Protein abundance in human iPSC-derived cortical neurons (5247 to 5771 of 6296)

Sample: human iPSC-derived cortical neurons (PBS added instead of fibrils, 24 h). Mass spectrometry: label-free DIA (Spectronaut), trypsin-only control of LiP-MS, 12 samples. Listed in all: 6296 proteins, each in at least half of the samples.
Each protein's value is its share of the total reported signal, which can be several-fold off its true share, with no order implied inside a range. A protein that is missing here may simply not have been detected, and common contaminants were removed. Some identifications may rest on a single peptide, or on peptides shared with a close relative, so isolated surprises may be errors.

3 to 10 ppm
• AACS [Q86V21]
• AATF [Q9NY61]
• ABCC4 [O15439]
• ABCD1 [P33897]
• ABCD4 [O14678]
• ABHD17B [Q5VST6]
• ACAP2 [Q15057]
• ACAP3 [Q96P50]
• ACBD5 [Q5T8D3]
• ACSF3 [Q4G176]
• ACTR8 [Q9H981]
• ACVR2A [P27037]
• ADGRL1 [O94910]
• ADGRV1 [Q8WXG9]
• AGPAT3 [Q9NRZ7]
• AGPAT5 [Q9NUQ2]
• AKAP9 [Q99996]
• AKR1C2 [P52895]
• ALG11 [Q2TAA5]
• ALG6 [Q9Y672]
• ALS2 [Q96Q42]
• AMACR [Q9UHK6]
• AMDHD2 [Q9Y303]
• ANAPC1 [Q9H1A4]
• ANKLE2 [Q86XL3]
• ANKRD13A [Q8IZ07]
• ANKRD50 [Q9ULJ7]
• ANKZF1 [Q9H8Y5]
• ANO10 [Q9NW15]
• APBB2 [Q92870]
• APLP1 [P51693]
• APLP2 [Q06481]
• ARAF [P10398]
• ARHGAP32 [A7KAX9]
• ARHGAP33 [O14559]
• ARHGEF11 [O15085]
• ARHGEF17 [Q96PE2]
• ARHGEF9/SPATA13/ARHGEF4 [O43307]
• ARIH1 [Q9Y4X5]
• ARMC9 [Q7Z3E5]
• ASCC1 [Q8N9N2]
• ASCC2 [Q9H1I8]
• ATAD2 [Q6PL18]
• ATG5 [Q9H1Y0]
• ATG9A [Q7Z3C6]
• ATRN [O75882]
• ATXN2 [Q99700]
• ATXN3 [P54252]
• AURKA [O14965]
• AUTS2 [Q8WXX7]
• B3GALT6 [Q96L58]
• B4GALNT4 [Q76KP1]
• BAG3 [O95817]
• BAZ2B [Q9UIF8]
• BCAT2 [O15382]
• BCL10 [O95999]
• BCL9 [O00512]
• BEND5 [Q7L4P6]
• BID [P55957]
• BIRC6 [Q9NR09]
• BLOC1S5 [Q8TDH9]
• BMP2K [Q9NSY1]
• BRD9 [Q9H8M2]
• BSDC1 [Q9NW68]
• C1orf198 [Q9H425]
• C1orf50 [Q9BV19]
• CAMK1 [Q14012]
• CASP6 [P55212]
• CCDC88C [Q9P219]
• CCDC93 [Q567U6]
• CD46 [P15529]
• CDC45 [O75419]
• CDK13 [Q14004]
• CDYL [Q9Y232]
• CENPC [Q03188]
• CEP43 [O95684]
• CHD1L [Q86WJ1]
• CHTF18 [Q8WVB6]
• CHURC1 [Q8WUH1]
• CLASRP [Q8N2M8]
• CMTM4 [Q8IZR5]
• CNOT6 [Q9ULM6]
• COG1 [Q8WTW3]
• COG4 [Q9H9E3]
• COMMD7 [Q86VX2]
• COQ7 [Q99807]
• COQ9 [O75208]
• CRYAB [P02511]
• CTU1 [Q7Z7A3]
• DAAM1 [Q9Y4D1]
• DAB2IP [Q5VWQ8]
• DAGLB [Q8NCG7]
• DALRD3 [Q5D0E6]
• DAXX [Q9UER7]
• DCAF13 [Q9NV06]
• DCAF15 [Q66K64]
• DCBLD2 [Q96PD2]
• DDX31 [Q9H8H2]
• DEGS1 [O15121]
• DENND2A [Q9ULE3]
• DESI2 [Q9BSY9]
• DHX32 [Q7L7V1]
• DHX40 [Q8IX18]
• DLG2 [Q15700]
• DMD [P11532]
• DMRTA2 [Q96SC8]
• DOCK4 [Q8N1I0]
• DOCK6 [Q96HP0]
• DOLPP1 [Q86YN1]
• DOP1B [Q9Y3R5]
• DPH6 [Q7L8W6]
• DPP7 [Q9UHL4]
• DSN1 [Q9H410]
• DUS2 [Q9NX74]
• DYM [Q7RTS9]
• DYNC2I1 [Q8WVS4]
• ECD [O95905]
• ECSIT [Q9BQ95]
• EED [O75530]
• EEF1AKMT2 [Q5JPI9]
• EFCC1 [Q9HA90]
• EGFR [P00533]
• EHBP1 [Q8NDI1]
• EIF2AK4 [Q9P2K8]
• ELMO1 [Q92556]
• ELOA [Q14241]
• EMSY [Q7Z589]
• ERCC1 [P07992]
• ERCC5 [P28715]
• EXOC3 [O60645]
• FAM20B [O75063]
• FANCD2 [Q9BXW9]
• FBXL18 [Q96ME1]
• FBXL19 [Q6PCT2]
• FBXL2 [Q9UKC9]
• FBXO38 [Q6PIJ6]
• FBXO45 [P0C2W1]
• FBXW11 [Q9UKB1]
• FEZ1 [Q99689]
• FHIP2A [Q5W0V3]
• FLRT3 [Q9NZU0]
• FLVCR1 [Q9Y5Y0]
• FOXO3B [A0A2Z4LIS9]
• FTSJ1 [Q9UET6]
• GABRB3 [P28472]
• GALNT16 [Q8N428]
• GEMIN6 [Q8WXD5]
• GGT7 [Q9UJ14]
• GIT2 [Q14161]
• GJA1 [P17302]
• GK [P32189]
• GLB1L2 [Q8IW92]
• GNA12 [Q03113]
• GOLGA4 [Q13439]
• GOLM2 [Q6P4E1]
• GOPC [Q9HD26]
• GOSR2 [O14653]
• GPAT4 [Q86UL3]
• GPATCH11 [Q8N954]
• GSTT1 [P30711]
• GTPBP10 [A4D1E9]
• HACE1 [Q8IYU2]
• HAUS8 [Q9BT25]
• HDHD3 [Q9BSH5]
• HERC2 [O95714]
• HIC2 [Q96JB3]
• HOMER1 [Q86YM7]
• HS1BP3 [Q53T59]
• HS6ST1 [O60243]
• HYAL2 [Q12891]
• IAH1 [Q2TAA2]
• ID4 [P47928]
• IDH3G [P51553]
• IDS [P22304]
• IFT122 [Q9HBG6]
• IFT22 [Q9H7X7]
• IFT46 [Q9NQC8]
• INIP [Q9NRY2]
• INO80 [Q9ULG1]
• INSIG2 [Q9Y5U4]
• INTS14 [Q96SY0]
• INTS2 [Q9H0H0]
• IQGAP3 [Q86VI3]
• IRF2BP2 [Q7Z5L9]
• ISG20L2 [Q9H9L3]
• ITPRIP [Q8IWB1]
• JAG1 [P78504]
• JUN [P05412]
• KATNAL1 [Q9BW62]
• KAZN [Q674X7]
• KBTBD2 [Q8IY47]
• KCNAB2 [Q13303]
• KCTD6 [Q8NC69]
• KDM5A [P29375]
• KHNYN [O15037]
• KIAA0513 [O60268]
• KIF23 [Q02241]
• KLHL25 [Q9H0H3]
• KRI1 [Q8N9T8]
• LARP6 [Q9BRS8]
• LHPP [Q9H008]
• LHX5 [Q9H2C1]
• LIMD2 [Q9BT23]
• LLPH [Q9BRT6]
• LMBRD1 [Q9NUN5]
• LONRF2 [Q1L5Z9]
• LRCH3 [Q96II8]
• LRCH4 [O75427]
• LRP2 [P98164]
• LRP4 [O75096]
• LRRC1 [Q9BTT6]
• LRRC14 [Q15048]
• LRRC17 [Q8N6Y2]
• LRRC8D [Q7L1W4]
• LRRFIP1 [Q32MZ4]
• LRSAM1 [Q6UWE0]
• LSM5 [Q9Y4Y9]
• LXN [Q9BS40]
• LYPD1 [Q8N2G4]
• MAB21L2 [Q9Y586]
• MAK16 [Q9BXY0]
• MALT1 [Q9UDY8]
• MAN2B2 [Q9Y2E5]
• MAOA [P21397]
• MBNL1 [Q9NR56]
• MCM3AP [O60318]
• MECR [Q9BV79]
• MED29 [Q9NX70]
• METAP2 [P50579]
• MFF [Q9GZY8]
• MGAT2 [Q10469]
• MGME1 [Q9BQP7]
• MGRN1 [O60291]
• MICAL3 [Q7RTP6]
• MICU2 [Q8IYU8]
• MIER1 [Q8N108]
• MIF4GD [A9UHW6]
• MINDY3 [Q9H8M7]
• MINK1 [Q8N4C8]
• MKRN1 [Q9UHC7]
• MPND [Q8N594]
• MRPL27 [Q9P0M9]
• MRPL3 [P09001]
• MRPL30 [Q8TCC3]
• MRPL40 [Q9NQ50]
• MRPL53 [Q96EL3]
• MRPL55 [Q7Z7F7]
• MRPL57 [Q9BQC6]
• MRPS18C [Q9Y3D5]
• MRPS25 [P82663]
• MRPS35 [P82673]
• MRTFB [Q9ULH7]
• MT-CO3 [P00414]
• MT-ND2 [P03891]
• MTARC1 [Q5VT66]
• MTCL2 [O94964]
• MTF2 [Q9Y483]
• MTM1 [Q13496]
• MTMR14 [Q8NCE2]
• MTNAP1 [Q9BSJ5]
• MYO1E [Q12965]
• NAB2 [Q15742]
• NADK [O95544]
• NADSYN1 [Q6IA69]
• NANP [Q8TBE9]
• NAPRT [Q6XQN6]
• NCAPG2 [Q86XI2]
• NDC80 [O14777]
• NEBL [O76041]
• NEDD1 [Q8NHV4]
• NF2 [P35240]
• NFIB [O00712]
• NFKBIE [O00221]
• NHLRC3 [Q5JS37]
• NOB1 [Q9ULX3]
• NOL10 [Q9BSC4]
• NRXN1 [Q9ULB1]
• NSMCE2 [Q96MF7]
• NSMCE3 [Q96MG7]
• NT5C3B [Q969T7]
• NT5DC3 [Q86UY8]
• NTAQ1 [Q96HA8]
• NUDT8 [Q8WV74]
• OCIAD2 [Q56VL3]
• OGFOD1 [Q8N543]
• OLFM3 [Q96PB7]
• OTUD7B [Q6GQQ9]
• OXSM [Q9NWU1]
• PAN2 [Q504Q3]
• PARD6B [Q9BYG5]
• PARL [Q9H300]
• PBX1 [P40424]
• PCDH9 [Q9HC56]
• PCYT1A [P49585]
• PDCD2L [Q9BRP1]
• PDF [Q9HBH1]
• PDP1 [Q9P0J1]
• PET117 [Q6UWS5]
• PEX3 [P56589]
• PHC1 [P78364]
• PHKA2 [P46019]
• PI4KA [P42356]
• PIK3C3 [Q8NEB9]
• PIK3CA [P42336]
• PIK3R2 [O00459]
• PIKFYVE [Q9Y2I7]
• PISD [Q9UG56]
• PLK1 [P53350]
• PLOD2 [O00469]
• PLTP [P55058]
• PLXNA2 [O75051]
• PM20D2 [Q8IYS1]
• POLE [Q07864]
• POLR1D [P0DPB6]
• POMK [Q9H5K3]
• POMT1 [Q9Y6A1]
• PPP1R12C [Q9BZL4]
• PPP1R3D [O95685]
• PPT2 [Q9UMR5]
• PRDM10 [Q9NQV6]
• PRIM1 [P49642]
• PRMT2 [P55345]
• PRMT3 [O60678]
• PRMT6 [Q96LA8]
• PRNP [P04156]
• PTDSS2 [Q9BVG9]
• PTGR3 [Q8N4Q0]
• PTOV1 [Q86YD1]
• PTPN2 [P17706]
• PTPRD [P23468]
• PTPRG [P23470]
• PTS [Q03393]
• PTX3 [P26022]
• PYGO2 [Q9BRQ0]
• R3HCC1 [Q9Y3T6]
• RAB11FIP5 [Q9BXF6]
• RAB3C [Q96E17]
• RASAL2 [Q9UJF2]
• RAVER2 [Q9HCJ3]
• RBMX2 [Q9Y388]
• RELCH [Q9P260]
• RETSAT [Q6NUM9]
• RIF1 [Q5UIP0]
• RILPL1 [Q5EBL4]
• RIOK2 [Q9BVS4]
• RIOK3 [O14730]
• RIOX2 [Q8IUF8]
• RIPOR1 [Q6ZS17]
• RMND1 [Q9NWS8]
• RNASET2 [O00584]
• RND3 [P61587]
• RNF113A [O15541]
• RNF138 [Q8WVD3]
• RNF25 [Q96BH1]
• RNF34 [Q969K3]
• ROBO1 [Q9Y6N7]
• ROBO2 [Q9HCK4]
• RPAP3 [Q9H6T3]
• RPIA [P49247]
• RPP40 [O75818]
• RPS6KA1 [Q15418]
• RPS6KA2 [Q15349]
• RPS6KA3 [P51812]
• RRAGD [Q9NQL2]
• RRAS [P10301]
• RTN4IP1 [Q8WWV3]
• RXRB [P28702]
• S100B [P04271]
• SAP130 [Q9H0E3]
• SC5D [O75845]
• SCAF11 [Q99590]
• SCAMP2 [O15127]
• SCG2 [P13521]
• SCLY [Q96I15]
• SCPEP1 [Q9HB40]
• SDE2 [Q6IQ49]
• SDHC [Q99643]
• SDK2 [Q58EX2]
• SEC11C [Q9BY50]
• SELENOM [Q8WWX9]
• SEPHS2 [Q99611]
• SETD7 [Q8WTS6]
• SH2D3C [Q8N5H7]
• SH3BP5L [Q7L8J4]
• SIPA1L2 [Q9P2F8]
• SIRT1 [Q96EB6]
• SIRT5 [Q9NXA8]
• SLC25A17 [O43808]
• SLC25A29 [Q8N8R3]
• SMAD5 [Q99717]
• SMARCAL1 [Q9NZC9]
• SMCR8 [Q8TEV9]
• SMG1 [Q96Q15]
• SMG6 [Q86US8]
• SMG8 [Q8ND04]
• SMUG1 [Q53HV7]
• SNAP23 [O00161]
• SNX29 [Q8TEQ0]
• SOAT1 [P35610]
• SORCS1 [Q8WY21]
• SOX21 [Q9Y651]
• SOX4 [Q06945]
• SP1 [P08047]
• SP3 [Q02447]
• SP4 [Q02446]
• SPATS2 [Q86XZ4]
• SPG7 [Q9UQ90]
• SPINDOC [Q9BUA3]
• SPOCK2 [Q92563]
• SPRYD4 [Q8WW59]
• SPRYD7 [Q5W111]
• SREBF2 [Q12772]
• SREK1IP1 [Q8N9Q2]
• ST7 [Q9NRC1]
• STARD10 [Q9Y365]
• STEEP1 [Q9H5V9]
• STK38L [Q9Y2H1]
• STX17 [P56962]
• SYF2 [O95926]
• TAB2 [Q9NYJ8]
• TADA1 [Q96BN2]
• TAF1/TAF1L [P21675]
• TAF12 [Q16514]
• TAF13 [Q15543]
• TAF5 [Q15542]
• TCP11L1 [Q9NUJ3]
• TCTN3 [Q6NUS6]
• TDRD3 [Q9H7E2]
• TECPR2 [O15040]
• TGFBRAP1 [Q8WUH2]
• TIMM22 [Q9Y584]
• TMCC1 [O94876]
• TMEM131 [Q92545]
• TMEM160 [Q9NX00]
• TMEM165 [Q9HC07]
• TMEM222 [Q9H0R3]
• TNIK [Q9UKE5]
• TOMM40L [Q969M1]
• TPGS1 [Q6ZTW0]
• TRAPPC13 [A5PLN9]
• TRAPPC6A [O75865]
• TRIM32 [Q13049]
• TRIM4 [Q9C037]
• TRIP11 [Q15643]
• TRIP4 [Q15650]
• TRIP6 [Q15654]
• TSPAN14 [Q8NG11]
• TSPAN7 [P41732]
• TTC27 [Q6P3X3]
• TTC4 [O95801]
• TTC7B [Q86TV6]
• TTYH2 [Q9BSA4]
• TUBGCP6 [Q96RT7]
• TWSG1 [Q9GZX9]
• UBP1 [Q9NZI7]
• UBR1 [Q8IWV7]
• UCK1 [Q9HA47]
• UNG [P13051]
• USP16 [Q9Y5T5]
• USP19 [O94966]
• USP30 [Q70CQ3]
• VAMP7 [P51809]
• VCPIP1 [Q96JH7]
• VEZT [Q9HBM0]
• VLDLR [P98155]
• VPS37A [Q8NEZ2]
• VPS39 [Q96JC1]
• WASHC2A [Q641Q2]
• WBP4 [O75554]
• WDHD1 [O75717]
• WDR91 [A4D1P6]
• WNK3 [Q9BYP7]
• WNT4 [P56705]
• WWP2 [O00308]
• ZCRB1 [Q8TBF4]
• ZFAND3 [Q9H8U3]
• ZFAND6 [Q6FIF0]
• ZFC3H1 [O60293]
• ZFHX4 [Q86UP3]
• ZNF148 [Q9UQR1]
• ZNF281 [Q9Y2X9]
• ZNF292 [O60281]
• ZNF316 [A6NFI3]
• ZNF320 [A2RRD8]
• ZNF362 [Q5T0B9]
• ZNF384 [Q8TF68]
• ZNF512B [Q96KM6]
• ZNF516 [Q92618]
• ZNF608 [Q9ULD9]
• ZNF627 [Q7L945]
• ZNF668 [Q96K58]
• ZNF738 [Q8NE65]
• ZNF771 [Q7L3S4]
• ZNF8 [P17098]
• ZYG11B [Q9C0D3]

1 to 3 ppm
• ADAMTS3 [O15072]
• ANO6 [Q4KMQ2]
• AP3M2 [P53677]
• BMP7 [P18075]
• CNOT8 [Q9UFF9]
• D2HGDH [Q8N465]
• FGF2 [P09038]
• FNBP1 [Q96RU3]
• GFER [P55789]
• GPN3 [Q9UHW5]
• KANSL1 [Q7Z3B3]
• KLHL7 [Q8IXQ5]
• MAEA [Q7L5Y9]
• NAA20 [P61599]
• NCEH1 [Q6PIU2]
• NECTIN3 [Q9NQS3]
• NFKB1 [P19838]
• NR2E1 [Q9Y466]
• ORC6 [Q9Y5N6]
• PACC1 [Q9H813]
• PLCB1 [Q9NQ66]
• PLEKHJ1 [Q9NW61]
• PPP2R3A/PPP2R3B [Q06190]
• ROCK1 [Q13464]
• SERPING1 [P05155]
• SLC4A7 [Q9Y6M7]
• TLK1 [Q9UKI8]
• TONSL [Q96HA7]
• VTI1A [Q96AJ9]
• ZC3H7A [Q8IWR0]